== Proteome of single in vitro-produced day-8 bovine expanded blastocysts (rows 1–232 of 2326) ==

Cattle embryos were produced in vitro and cultured to the expanded blastocyst stage on day 8, either alone or for their first five days alongside isthmic epithelial spheroids. These spheroids are small 3D balls of oviduct lining cells with their cilia facing outward. Each blastocyst was lysed and digested whole, still inside its thinned zona pellucida, and analysed by label-free mass spectrometry. This page pools embryos from both culture conditions.

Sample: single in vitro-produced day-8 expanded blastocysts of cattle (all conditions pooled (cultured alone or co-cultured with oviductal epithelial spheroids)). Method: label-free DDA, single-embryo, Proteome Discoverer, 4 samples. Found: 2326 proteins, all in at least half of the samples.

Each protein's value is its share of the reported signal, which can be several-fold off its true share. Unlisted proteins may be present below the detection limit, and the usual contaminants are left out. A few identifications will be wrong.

{"Rank": 1, "Gene name": "ACTB", "Name": "Actin, cytoplasmic 1", "Amount (ppm)": 75000}
{"Rank": 2, "Gene name": "MVP", "Name": "Major vault protein", "Amount (ppm)": 73000}
{"Rank": 3, "Gene name": "LOC515823", "Name": "Keratin, type II cytoskeletal 8", "Amount (ppm)": 54000}
{"Rank": 4, "Gene name": "ACTG1", "Name": "Actin, cytoplasmic 2", "Amount (ppm)": 39000}
{"Rank": 5, "Gene name": "ZP4", "Name": "Zona pellucida sperm-binding protein 4", "Amount (ppm)": 32000}
{"Rank": 6, "Gene name": "ZP2", "Name": "Zona pellucida sperm-binding protein 2", "Amount (ppm)": 29000}
{"Rank": 7, "Gene name": "KRT18", "Name": "submitted name: KRT18 protein", "Amount (ppm)": 27000}
{"Rank": 8, "Gene name": "HSP90AA1", "Name": "Heat shock protein HSP 90-alpha", "Amount (ppm)": 16000}
{"Rank": 9, "Gene name": "ZP3", "Name": "Zona pellucida sperm-binding protein 3", "Amount (ppm)": 14000}
{"Rank": 10, "Gene name": "MYH9", "Name": "Myosin-9", "Amount (ppm)": 13000}
{"Rank": 11, "Gene name": "EZR", "Name": "submitted name: Ezrin", "Amount (ppm)": 12000}
{"Rank": 12, "Gene name": "HSPA8", "Name": "Heat shock cognate 71 kDa protein", "Amount (ppm)": 11000}
{"Rank": 13, "Gene name": "A0ABI0P0C8", "Name": "Histone H4", "Amount (ppm)": 11000}
{"Rank": 14, "Gene name": "FLNB", "Name": "submitted name: Filamin B", "Amount (ppm)": 11000}
{"Rank": 15, "Gene name": "KRT19", "Name": "Keratin, type I cytoskeletal 19", "Amount (ppm)": 10000}
{"Rank": 16, "Gene name": "PADI6", "Name": "Protein-arginine deiminase", "Amount (ppm)": 9200}
{"Rank": 17, "Gene name": "EEF1A1", "Name": "Elongation factor 1-alpha 1", "Amount (ppm)": 8700}
{"Rank": 18, "Gene name": "AHNAK", "Name": "submitted name: AHNAK nucleoprotein", "Amount (ppm)": 8300}
{"Rank": 19, "Gene name": "GSTM3", "Name": "Glutathione S-transferase", "Amount (ppm)": 8100}
{"Rank": 20, "Gene name": "A0A3Q1MBN5", "Name": "Histone H2B", "Amount (ppm)": 8100}
{"Rank": 21, "Gene name": "RPS27A", "Name": "Ubiquitin-ribosomal protein eS31 fusion protein", "Amount (ppm)": 7000}
{"Rank": 22, "Gene name": "SLC25A6", "Name": "ADP/ATP translocase 3", "Amount (ppm)": 6900}
{"Rank": 23, "Gene name": "CKB", "Name": "Creatine kinase B-type", "Amount (ppm)": 6900}
{"Rank": 24, "Gene name": "PRDX1", "Name": "Peroxiredoxin-1", "Amount (ppm)": 6800}
{"Rank": 25, "Gene name": "MAP4", "Name": "Microtubule-associated protein", "Amount (ppm)": 6700}
{"Rank": 26, "Gene name": "TUBB2A", "Name": "Tubulin beta chain", "Amount (ppm)": 5800}
{"Rank": 27, "Gene name": "ATP5F1A", "Name": "ATP synthase F(1) complex subunit alpha, mitochondrial", "Amount (ppm)": 5800}
{"Rank": 28, "Gene name": "P81947", "Name": "Tubulin alpha-1B chain", "Amount (ppm)": 5100}
{"Rank": 29, "Gene name": "NLRP5", "Name": "NACHT, LRR and PYD domains-containing protein 5", "Amount (ppm)": 5100}
{"Rank": 30, "Gene name": "ANXA2", "Name": "Annexin", "Amount (ppm)": 4900}
{"Rank": 31, "Gene name": "ANXA6", "Name": "Annexin", "Amount (ppm)": 4900}
{"Rank": 32, "Gene name": "ATP5F1B", "Name": "ATP synthase subunit beta", "Amount (ppm)": 4600}
{"Rank": 33, "Gene name": "H2AZ1", "Name": "Histone H2A", "Amount (ppm)": 4500}
{"Rank": 34, "Gene name": "HSPA5", "Name": "Endoplasmic reticulum chaperone BiP", "Amount (ppm)": 4500}
{"Rank": 35, "Gene name": "ACTN4", "Name": "Alpha-actinin-4", "Amount (ppm)": 4300}
{"Rank": 36, "Gene name": "HSPD1", "Name": "60 kDa heat shock protein, mitochondrial", "Amount (ppm)": 4300}
{"Rank": 37, "Gene name": "HSP90B1", "Name": "Endoplasmin", "Amount (ppm)": 4100}
{"Rank": 38, "Gene name": "ATP1A1", "Name": "Sodium/potassium-transporting ATPase subunit alpha", "Amount (ppm)": 4100}
{"Rank": 39, "Gene name": "MFGE8", "Name": "submitted name: Milk fat globule EGF and factor V/VIII domain containing", "Amount (ppm)": 4000}
{"Rank": 40, "Gene name": "HSPB1", "Name": "Heat shock protein beta-1", "Amount (ppm)": 3900}
{"Rank": 41, "Gene name": "NLRP8", "Name": "submitted name: NLR family pyrin domain containing 8", "Amount (ppm)": 3800}
{"Rank": 42, "Gene name": "PDIA3", "Name": "Protein disulfide-isomerase", "Amount (ppm)": 3600}
{"Rank": 43, "Gene name": "PKM2", "Name": "Pyruvate kinase", "Amount (ppm)": 3600}
{"Rank": 44, "Gene name": "EEF2", "Name": "Elongation factor 2", "Amount (ppm)": 3500}
{"Rank": 45, "Gene name": "GAPDH", "Name": "Glyceraldehyde-3-phosphate dehydrogenase", "Amount (ppm)": 3500}
{"Rank": 46, "Gene name": "HSP90AB1", "Name": "Heat shock protein HSP 90-beta", "Amount (ppm)": 3100}
{"Rank": 47, "Gene name": "AKR1B1", "Name": "Aldo-keto reductase family 1 member B1", "Amount (ppm)": 3000}
{"Rank": 48, "Gene name": "PPIA", "Name": "Peptidyl-prolyl cis-trans isomerase A", "Amount (ppm)": 3000}
{"Rank": 49, "Gene name": "ACTN1", "Name": "submitted name: Actinin alpha 1", "Amount (ppm)": 2800}
{"Rank": 50, "Gene name": "LGALS3", "Name": "Galectin", "Amount (ppm)": 2700}
{"Rank": 51, "Gene name": "HSPA9", "Name": "Stress-70 protein, mitochondrial", "Amount (ppm)": 2600}
{"Rank": 52, "Gene name": "TKT", "Name": "Transketolase", "Amount (ppm)": 2500}
{"Rank": 53, "Gene name": "PFN1", "Name": "Profilin-1", "Amount (ppm)": 2500}
{"Rank": 54, "Gene name": "NCL", "Name": "Nucleolin", "Amount (ppm)": 2500}
{"Rank": 55, "Gene name": "CLTC", "Name": "Clathrin heavy chain", "Amount (ppm)": 2300}
{"Rank": 56, "Gene name": "DYNLL1", "Name": "Dynein light chain 1, cytoplasmic", "Amount (ppm)": 2300}
{"Rank": 57, "Gene name": "HNRNPA2B1", "Name": "Heterogeneous nuclear ribonucleoproteins A2/B1", "Amount (ppm)": 2300}
{"Rank": 58, "Gene name": "TAGLN2", "Name": "Transgelin", "Amount (ppm)": 2200}
{"Rank": 59, "Gene name": "EIF4A1", "Name": "submitted name: Eukaryotic translation initiation factor 4A1", "Amount (ppm)": 2100}
{"Rank": 60, "Gene name": "ALDOA", "Name": "Fructose-bisphosphate aldolase", "Amount (ppm)": 2100}
{"Rank": 61, "Gene name": "CLIC1", "Name": "Chloride intracellular channel protein", "Amount (ppm)": 2100}
{"Rank": 62, "Gene name": "CANX", "Name": "Calnexin", "Amount (ppm)": 2100}
{"Rank": 63, "Gene name": "TPM3", "Name": "submitted name: Tropomyosin 3", "Amount (ppm)": 2100}
{"Rank": 64, "Gene name": "VDAC2", "Name": "Non-selective voltage-gated ion channel VDAC2", "Amount (ppm)": 2000}
{"Rank": 65, "Gene name": "TUBB4B", "Name": "Tubulin beta-4B chain", "Amount (ppm)": 2000}
{"Rank": 66, "Gene name": "MDH2", "Name": "Malate dehydrogenase, mitochondrial", "Amount (ppm)": 1900}
{"Rank": 67, "Gene name": "RPS9", "Name": "Small ribosomal subunit protein uS4", "Amount (ppm)": 1900}
{"Rank": 68, "Gene name": "YWHAE", "Name": "14-3-3 protein epsilon", "Amount (ppm)": 1900}
{"Rank": 69, "Gene name": "ENO1", "Name": "phosphopyruvate hydratase", "Amount (ppm)": 1800}
{"Rank": 70, "Gene name": "FASN", "Name": "submitted name: Fatty acid synthase", "Amount (ppm)": 1800}
{"Rank": 71, "Gene name": "H2BC15", "Name": "Histone H2B type 1-N", "Amount (ppm)": 1800}
{"Rank": 72, "Gene name": "HSPE1", "Name": "10 kDa heat shock protein, mitochondrial", "Amount (ppm)": 1700}
{"Rank": 73, "Gene name": "PEBP1", "Name": "Phosphatidylethanolamine-binding protein 1", "Amount (ppm)": 1700}
{"Rank": 74, "Gene name": "PSAP", "Name": "Prosaposin", "Amount (ppm)": 1700}
{"Rank": 75, "Gene name": "TPM4", "Name": "Tropomyosin alpha-4 chain", "Amount (ppm)": 1700}
{"Rank": 76, "Gene name": "FAM151A", "Name": "Protein FAM151A", "Amount (ppm)": 1700}
{"Rank": 77, "Gene name": "GLUD1", "Name": "Glutamate dehydrogenase 1, mitochondrial", "Amount (ppm)": 1700}
{"Rank": 78, "Gene name": "PRDX3", "Name": "Thioredoxin-dependent peroxide reductase, mitochondrial", "Amount (ppm)": 1700}
{"Rank": 79, "Gene name": "P4HB", "Name": "Protein disulfide-isomerase", "Amount (ppm)": 1600}
{"Rank": 80, "Gene name": "AHCY", "Name": "Adenosylhomocysteinase", "Amount (ppm)": 1600}
{"Rank": 81, "Gene name": "NHERF1", "Name": "Na(+)/H(+) exchange regulatory cofactor NHE-RF1", "Amount (ppm)": 1600}
{"Rank": 82, "Gene name": "RPS3", "Name": "Small ribosomal subunit protein uS3", "Amount (ppm)": 1500}
{"Rank": 83, "Gene name": "MYL12A", "Name": "submitted name: Myosin, light chain 12A, regulatory, non-sarcomeric", "Amount (ppm)": 1500}
{"Rank": 84, "Gene name": "MSN", "Name": "Moesin", "Amount (ppm)": 1500}
{"Rank": 85, "Gene name": "LASP1", "Name": "LIM and SH3 domain protein 1", "Amount (ppm)": 1500}
{"Rank": 86, "Gene name": "TUBB5", "Name": "Tubulin beta-5 chain", "Amount (ppm)": 1500}
{"Rank": 87, "Gene name": "LGALS1", "Name": "Galectin-1", "Amount (ppm)": 1400}
{"Rank": 88, "Gene name": "HNRNPK", "Name": "Heterogeneous nuclear ribonucleoprotein K", "Amount (ppm)": 1400}
{"Rank": 89, "Gene name": "CALR", "Name": "Calreticulin", "Amount (ppm)": 1400}
{"Rank": 90, "Gene name": "ANXA1", "Name": "Annexin", "Amount (ppm)": 1400}
{"Rank": 91, "Gene name": "MYH10", "Name": "Myosin-10", "Amount (ppm)": 1400}
{"Rank": 92, "Gene name": "RPL4", "Name": "Large ribosomal subunit protein uL4", "Amount (ppm)": 1400}
{"Rank": 93, "Gene name": "EPPK1", "Name": "Epiplakin", "Amount (ppm)": 1400}
{"Rank": 94, "Gene name": "CS", "Name": "Citrate synthase, mitochondrial", "Amount (ppm)": 1400}
{"Rank": 95, "Gene name": "TUFM", "Name": "Elongation factor Tu", "Amount (ppm)": 1300}
{"Rank": 96, "Gene name": "VDAC1", "Name": "Non-selective voltage-gated ion channel VDAC1", "Amount (ppm)": 1300}
{"Rank": 97, "Gene name": "NLRP9", "Name": "submitted name: NLR family pyrin domain containing 9", "Amount (ppm)": 1300}
{"Rank": 98, "Gene name": "PHB1", "Name": "Prohibitin 1", "Amount (ppm)": 1300}
{"Rank": 99, "Gene name": "VCL", "Name": "submitted name: Vinculin", "Amount (ppm)": 1300}
{"Rank": 100, "Gene name": "RPSA", "Name": "Small ribosomal subunit protein uS2", "Amount (ppm)": 1300}
{"Rank": 101, "Gene name": "NPM1", "Name": "Nucleophosmin", "Amount (ppm)": 1300}
{"Rank": 102, "Gene name": "PRDX2", "Name": "Peroxiredoxin-2", "Amount (ppm)": 1300}
{"Rank": 103, "Gene name": "SLC2A3", "Name": "Solute carrier family 2, facilitated glucose transporter member 3", "Amount (ppm)": 1300}
{"Rank": 104, "Gene name": "RPL7A", "Name": "Large ribosomal subunit protein eL8", "Amount (ppm)": 1300}
{"Rank": 105, "Gene name": "FH", "Name": "Fumarate hydratase, mitochondrial", "Amount (ppm)": 1300}
{"Rank": 106, "Gene name": "RPLP0", "Name": "60S acidic ribosomal protein P0", "Amount (ppm)": 1300}
{"Rank": 107, "Gene name": "SET", "Name": "submitted name: SET nuclear proto-onco", "Amount (ppm)": 1300}
{"Rank": 108, "Gene name": "PHB2", "Name": "Prohibitin", "Amount (ppm)": 1300}
{"Rank": 109, "Gene name": "G3N2R1", "Name": "Large ribosomal subunit protein uL6 N-terminal domain-containing protein", "Amount (ppm)": 1300}
{"Rank": 110, "Gene name": "HNRNPM", "Name": "Heterogeneous nuclear ribonucleoprotein M", "Amount (ppm)": 1200}
{"Rank": 111, "Gene name": "CCT8", "Name": "T-complex protein 1 subunit theta", "Amount (ppm)": 1200}
{"Rank": 112, "Gene name": "VDAC3", "Name": "Non-selective voltage-gated ion channel VDAC3", "Amount (ppm)": 1200}
{"Rank": 113, "Gene name": "MYL6", "Name": "Myosin light polypeptide 6", "Amount (ppm)": 1200}
{"Rank": 114, "Gene name": "TLE6", "Name": "Transducin-like enhancer protein 6", "Amount (ppm)": 1200}
{"Rank": 115, "Gene name": "HNRNPA1", "Name": "submitted name: Heteroous nuclear ribonucleoprotein A1", "Amount (ppm)": 1200}
{"Rank": 116, "Gene name": "CLU", "Name": "Clusterin", "Amount (ppm)": 1200}
{"Rank": 117, "Gene name": "RAN", "Name": "GTP-binding nuclear protein Ran", "Amount (ppm)": 1200}
{"Rank": 118, "Gene name": "HNRNPU", "Name": "Heterogeneous nuclear ribonucleoprotein U", "Amount (ppm)": 1200}
{"Rank": 119, "Gene name": "OOEP", "Name": "submitted name: Oocyte expressed protein", "Amount (ppm)": 1200}
{"Rank": 120, "Gene name": "RPS16", "Name": "Small ribosomal subunit protein uS9", "Amount (ppm)": 1100}
{"Rank": 121, "Gene name": "H1-3", "Name": "Histone H1.3", "Amount (ppm)": 1100}
{"Rank": 122, "Gene name": "LRP2", "Name": "Low-density lipoprotein receptor-related protein 2", "Amount (ppm)": 1100}
{"Rank": 123, "Gene name": "SLC25A3", "Name": "Solute carrier family 25 member 3", "Amount (ppm)": 1100}
{"Rank": 124, "Gene name": "DLST", "Name": "Dihydrolipoyllysine-residue succinyltransferase component of 2-oxoglutarate dehydrogenase complex, mitochondrial", "Amount (ppm)": 1100}
{"Rank": 125, "Gene name": "OPA1", "Name": "Dynamin-like GTPase OPA1, mitochondrial", "Amount (ppm)": 1100}
{"Rank": 126, "Gene name": "SND1", "Name": "Staphylococcal nuclease domain-containing protein 1", "Amount (ppm)": 1100}
{"Rank": 127, "Gene name": "RPS13", "Name": "Small ribosomal subunit protein uS15", "Amount (ppm)": 1100}
{"Rank": 128, "Gene name": "MYO1B", "Name": "submitted name: Myosin IB", "Amount (ppm)": 1100}
{"Rank": 129, "Gene name": "RPS3A", "Name": "Small ribosomal subunit protein eS1", "Amount (ppm)": 1100}
{"Rank": 130, "Gene name": "ENPEP", "Name": "Aminopeptidase", "Amount (ppm)": 1000}
{"Rank": 131, "Gene name": "RACK1", "Name": "Small ribosomal subunit protein RACK1", "Amount (ppm)": 1000}
{"Rank": 132, "Gene name": "PABPC1", "Name": "Polyadenylate-binding protein 1", "Amount (ppm)": 1000}
{"Rank": 133, "Gene name": "CFL1", "Name": "Cofilin-1", "Amount (ppm)": 1000}
{"Rank": 134, "Gene name": "NADK2", "Name": "NAD kinase 2, mitochondrial", "Amount (ppm)": 1000}
{"Rank": 135, "Gene name": "YWHAZ", "Name": "14-3-3 protein zeta/delta", "Amount (ppm)": 980}
{"Rank": 136, "Gene name": "STIP1", "Name": "Stress-induced-phosphoprotein 1", "Amount (ppm)": 980}
{"Rank": 137, "Gene name": "FN1", "Name": "Fibronectin", "Amount (ppm)": 970}
{"Rank": 138, "Gene name": "RPL18", "Name": "submitted name: Ribosomal protein L18", "Amount (ppm)": 970}
{"Rank": 139, "Gene name": "LOC100301263", "Name": "NACHT domain-containing protein", "Amount (ppm)": 960}
{"Rank": 140, "Gene name": "RPS8", "Name": "40S ribosomal protein S8", "Amount (ppm)": 960}
{"Rank": 141, "Gene name": "YWHAQ", "Name": "submitted name: Tyrosine 3-monooxygenase/tryptophan 5-monooxygenase activation protein theta", "Amount (ppm)": 960}
{"Rank": 142, "Gene name": "RPS18", "Name": "Small ribosomal subunit protein uS13", "Amount (ppm)": 940}
{"Rank": 143, "Gene name": "NME2", "Name": "Nucleoside diphosphate kinase B", "Amount (ppm)": 930}
{"Rank": 144, "Gene name": "TLL2", "Name": "Metalloendopeptidase", "Amount (ppm)": 920}
{"Rank": 145, "Gene name": "RPS20", "Name": "submitted name: Ribosomal protein S20", "Amount (ppm)": 920}
{"Rank": 146, "Gene name": "FLNC", "Name": "submitted name: Filamin C", "Amount (ppm)": 910}
{"Rank": 147, "Gene name": "VCP", "Name": "Transitional endoplasmic reticulum ATPase", "Amount (ppm)": 900}
{"Rank": 148, "Gene name": "HSPA4", "Name": "Heat shock 70 kDa protein 4", "Amount (ppm)": 850}
{"Rank": 149, "Gene name": "DDX17", "Name": "RNA helicase", "Amount (ppm)": 840}
{"Rank": 150, "Gene name": "ARF4", "Name": "ADP-ribosylation factor", "Amount (ppm)": 830}
{"Rank": 151, "Gene name": "NUDC", "Name": "Nuclear migration protein nudC", "Amount (ppm)": 830}
{"Rank": 152, "Gene name": "TCP1", "Name": "T-complex protein 1 subunit alpha", "Amount (ppm)": 830}
{"Rank": 153, "Gene name": "PLS1", "Name": "Plastin-1", "Amount (ppm)": 810}
{"Rank": 154, "Gene name": "IGF2BP1", "Name": "Insulin-like growth factor 2 mRNA-binding protein 1", "Amount (ppm)": 810}
{"Rank": 155, "Gene name": "RPL3", "Name": "Large ribosomal subunit protein uL3", "Amount (ppm)": 810}
{"Rank": 156, "Gene name": "CCT3", "Name": "T-complex protein 1 subunit gamma", "Amount (ppm)": 810}
{"Rank": 157, "Gene name": "LARS1", "Name": "Leucine--tRNA ligase, cytoplasmic", "Amount (ppm)": 800}
{"Rank": 158, "Gene name": "RPS2", "Name": "submitted name: Ribosomal protein S2", "Amount (ppm)": 800}
{"Rank": 159, "Gene name": "PDIA4", "Name": "Protein disulfide-isomerase A4", "Amount (ppm)": 790}
{"Rank": 160, "Gene name": "CTSD", "Name": "Cathepsin D", "Amount (ppm)": 780}
{"Rank": 161, "Gene name": "TUT1", "Name": "Elongation factor 1-gamma", "Amount (ppm)": 780}
{"Rank": 162, "Gene name": "PGD", "Name": "6-phosphogluconate dehydrogenase, decarboxylating", "Amount (ppm)": 780}
{"Rank": 163, "Gene name": "CALM3", "Name": "EF-hand calcium-binding domain-containing protein 11", "Amount (ppm)": 770}
{"Rank": 164, "Gene name": "CCT4", "Name": "T-complex protein 1 subunit delta", "Amount (ppm)": 770}
{"Rank": 165, "Gene name": "LDHB", "Name": "L-lactate dehydrogenase B chain", "Amount (ppm)": 770}
{"Rank": 166, "Gene name": "TIGD5", "Name": "Elongation factor 1-delta", "Amount (ppm)": 770}
{"Rank": 167, "Gene name": "IDH1", "Name": "Isocitrate dehydrogenase", "Amount (ppm)": 760}
{"Rank": 168, "Gene name": "RPS19", "Name": "Small ribosomal subunit protein eS19", "Amount (ppm)": 760}
{"Rank": 169, "Gene name": "hsp70", "Name": "submitted name: Heat shock protein 70", "Amount (ppm)": 760}
{"Rank": 170, "Gene name": "YWHAG", "Name": "submitted name: Tyrosine 3-monooxygenase/tryptophan 5-monooxygenase activation protein gamma", "Amount (ppm)": 760}
{"Rank": 171, "Gene name": "RPN1", "Name": "Dolichyl-diphosphooligosaccharide--protein glycosyltransferase subunit 1", "Amount (ppm)": 750}
{"Rank": 172, "Gene name": "CKMT1", "Name": "Creatine kinase U-type, mitochondrial", "Amount (ppm)": 750}
{"Rank": 173, "Gene name": "KHDC3L", "Name": "submitted name: KH domain containing 3 like, subcortical maternal complex member", "Amount (ppm)": 750}
{"Rank": 174, "Gene name": "NASP", "Name": "Nuclear autoantigenic sperm protein", "Amount (ppm)": 740}
{"Rank": 175, "Gene name": "RPL10A", "Name": "Ribosomal protein", "Amount (ppm)": 740}
{"Rank": 176, "Gene name": "PTBP1", "Name": "Polypyrimidine tract-binding protein 1", "Amount (ppm)": 740}
{"Rank": 177, "Gene name": "GSTP1", "Name": "Glutathione S-transferase P", "Amount (ppm)": 740}
{"Rank": 178, "Gene name": "PDIA6", "Name": "Protein disulfide-isomerase A6", "Amount (ppm)": 730}
{"Rank": 179, "Gene name": "RPL11", "Name": "Large ribosomal subunit protein uL5", "Amount (ppm)": 730}
{"Rank": 180, "Gene name": "RPLP2", "Name": "Large ribosomal subunit protein P2", "Amount (ppm)": 730}
{"Rank": 181, "Gene name": "LRPPRC", "Name": "Leucine-rich PPR motif-containing protein, mitochondrial", "Amount (ppm)": 730}
{"Rank": 182, "Gene name": "DSP", "Name": "Desmoplakin", "Amount (ppm)": 720}
{"Rank": 183, "Gene name": "DHX9", "Name": "ATP-dependent RNA helicase A", "Amount (ppm)": 710}
{"Rank": 184, "Gene name": "CAP1", "Name": "Adenylyl cyclase-associated protein 1", "Amount (ppm)": 710}
{"Rank": 185, "Gene name": "CCT2", "Name": "T-complex protein 1 subunit beta", "Amount (ppm)": 700}
{"Rank": 186, "Gene name": "HNRNPA3", "Name": "Heterogeneous nuclear ribonucleoprotein A3", "Amount (ppm)": 700}
{"Rank": 187, "Gene name": "SFPQ", "Name": "submitted name: Splicing factor proline and glutamine rich", "Amount (ppm)": 690}
{"Rank": 188, "Gene name": "RAB11B", "Name": "Ras-related protein Rab-11B", "Amount (ppm)": 680}
{"Rank": 189, "Gene name": "SFN", "Name": "14-3-3 protein sigma", "Amount (ppm)": 680}
{"Rank": 190, "Gene name": "BASP1", "Name": "Brain acid soluble protein 1", "Amount (ppm)": 670}
{"Rank": 191, "Gene name": "A0AAA9T6K1", "Name": "Large ribosomal subunit protein uL23", "Amount (ppm)": 670}
{"Rank": 192, "Gene name": "GOT2", "Name": "Aspartate aminotransferase", "Amount (ppm)": 660}
{"Rank": 193, "Gene name": "GDI2", "Name": "Rab GDP dissociation inhibitor", "Amount (ppm)": 660}
{"Rank": 194, "Gene name": "NAP1L1", "Name": "Nucleosome assembly protein 1-like 1", "Amount (ppm)": 660}
{"Rank": 195, "Gene name": "CCT5", "Name": "T-complex protein 1 subunit epsilon", "Amount (ppm)": 650}
{"Rank": 196, "Gene name": "DYNC1H1", "Name": "Cytoplasmic dynein 1 heavy chain 1", "Amount (ppm)": 650}
{"Rank": 197, "Gene name": "ACO2", "Name": "Aconitate hydratase, mitochondrial", "Amount (ppm)": 640}
{"Rank": 198, "Gene name": "YBX1", "Name": "submitted name: Y-box binding protein 1", "Amount (ppm)": 630}
{"Rank": 199, "Gene name": "RPS4Y1", "Name": "40S ribosomal protein S4", "Amount (ppm)": 630}
{"Rank": 200, "Gene name": "IMMT", "Name": "MICOS complex subunit MIC60", "Amount (ppm)": 630}
{"Rank": 201, "Gene name": "BSG", "Name": "Basigin", "Amount (ppm)": 620}
{"Rank": 202, "Gene name": "OAT", "Name": "Ornithine aminotransferase", "Amount (ppm)": 620}
{"Rank": 203, "Gene name": "RPL13", "Name": "60S ribosomal protein L13", "Amount (ppm)": 620}
{"Rank": 204, "Gene name": "SLC25A24", "Name": "Mitochondrial adenyl nucleotide antiporter SLC25A24", "Amount (ppm)": 620}
{"Rank": 205, "Gene name": "ATP5PD", "Name": "ATP synthase peripheral stalk subunit d, mitochondrial", "Amount (ppm)": 620}
{"Rank": 206, "Gene name": "PGAM1", "Name": "Phosphoglycerate mutase 1", "Amount (ppm)": 610}
{"Rank": 207, "Gene name": "UHRF2", "Name": "E3 ubiquitin-protein ligase UHRF", "Amount (ppm)": 610}
{"Rank": 208, "Gene name": "RPS4", "Name": "Small ribosomal subunit protein eS4", "Amount (ppm)": 610}
{"Rank": 209, "Gene name": "CTNNA1", "Name": "Catenin alpha-1", "Amount (ppm)": 610}
{"Rank": 210, "Gene name": "HNRNPAB", "Name": "Heterogeneous nuclear ribonucleoprotein A/B", "Amount (ppm)": 610}
{"Rank": 211, "Gene name": "PARP1", "Name": "Poly [ADP-ribose] polymerase", "Amount (ppm)": 600}
{"Rank": 212, "Gene name": "H2AC10", "Name": "Histone H2A", "Amount (ppm)": 600}
{"Rank": 213, "Gene name": "TXN", "Name": "Thioredoxin", "Amount (ppm)": 580}
{"Rank": 214, "Gene name": "CYCS", "Name": "Cytochrome c", "Amount (ppm)": 580}
{"Rank": 215, "Gene name": "ACLY", "Name": "ATP-citrate synthase", "Amount (ppm)": 580}
{"Rank": 216, "Gene name": "A0A3Q1LST0", "Name": "Ribosomal protein L15", "Amount (ppm)": 570}
{"Rank": 217, "Gene name": "STMN1", "Name": "submitted name: Stathmin 1", "Amount (ppm)": 560}
{"Rank": 218, "Gene name": "PRDX5", "Name": "Peroxiredoxin-5, mitochondrial", "Amount (ppm)": 560}
{"Rank": 219, "Gene name": "DDX21", "Name": "Nucleolar RNA helicase 2", "Amount (ppm)": 560}
{"Rank": 220, "Gene name": "CCT6A", "Name": "T-complex protein 1 subunit zeta", "Amount (ppm)": 560}
{"Rank": 221, "Gene name": "CCT7", "Name": "T-complex protein 1 subunit eta", "Amount (ppm)": 560}
{"Rank": 222, "Gene name": "MATR3", "Name": "Matrin-3", "Amount (ppm)": 550}
{"Rank": 223, "Gene name": "RPL5", "Name": "Large ribosomal subunit protein uL18", "Amount (ppm)": 550}
{"Rank": 224, "Gene name": "GALM", "Name": "Aldose 1-epimerase", "Amount (ppm)": 550}
{"Rank": 225, "Gene name": "IQGAP2", "Name": "submitted name: IQ motif containing GTPase activating protein 2", "Amount (ppm)": 550}
{"Rank": 226, "Gene name": "HYOU1", "Name": "Hypoxia up-regulated protein 1", "Amount (ppm)": 540}
{"Rank": 227, "Gene name": "MDH1", "Name": "Malate dehydrogenase, cytoplasmic", "Amount (ppm)": 540}
{"Rank": 228, "Gene name": "PCBP1", "Name": "Poly(rC)-binding protein 1", "Amount (ppm)": 540}
{"Rank": 229, "Gene name": "PGK1", "Name": "Phosphoglycerate kinase 1", "Amount (ppm)": 540}
{"Rank": 230, "Gene name": "LOC101906914", "Name": "Small ribosomal subunit protein uS8", "Amount (ppm)": 540}
{"Rank": 231, "Gene name": "RPL7", "Name": "Large ribosomal subunit protein uL30", "Amount (ppm)": 540}
{"Rank": 232, "Gene name": "HADHA", "Name": "Trifunctional enzyme subunit alpha, mitochondrial", "Amount (ppm)": 530}

The zona pellucida glycoproteins ZP2, ZP3 and ZP4 rank near the top, consistent with the embryos being lysed with their zona. Keratins 8, 18 and 19, typical of the trophectoderm epithelium, are also prominent. So are the oocyte-derived subcortical maternal complex proteins PADI6 and NLRP5. The culture medium contained fetal calf serum, so some serum proteins such as complement C3 may partly come from the medium rather than the embryo.